## Protein changes after 72 h of FGF3 in human T47D breast cancer cells

Wild-type T47D luminal breast cancer cells were cultured with FGF3 for 72 hours or without it, and whole-cell proteins were quantified by label-free mass spectrometry. FGF3 activates mainly the IIIb isoforms of FGFR1 and FGFR2. After this many hours, the effect reflects changes in protein levels rather than fast signalling.

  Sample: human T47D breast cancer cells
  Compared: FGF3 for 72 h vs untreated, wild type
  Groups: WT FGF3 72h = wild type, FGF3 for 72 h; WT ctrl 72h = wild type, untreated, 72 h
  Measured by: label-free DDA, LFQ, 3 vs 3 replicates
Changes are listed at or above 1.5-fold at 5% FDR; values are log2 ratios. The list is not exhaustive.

Of 2170 proteins tested, 2 were higher and 5 lower in “WT FGF3 72h” than in “WT ctrl 72h”.

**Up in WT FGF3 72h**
CA8: +0.9, 3/3 agree; MGP: +0.8, 3/3 agree.

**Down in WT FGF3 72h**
CRIP1: -3.1, 3/3 agree; DNPEP: -0.9, 2/2 agree; SULT1A1/SULT1A2: -0.8, 3/3 agree; EHD1: -0.7, 3/3 agree; CLU: -0.6, 3/3 agree.

Cysteine-rich protein 1 (CRIP1) drops far more than anything else. Clusterin and the endocytic recycling protein EHD1 fall modestly. Carbonic anhydrase-related protein CA8 and matrix Gla protein rise.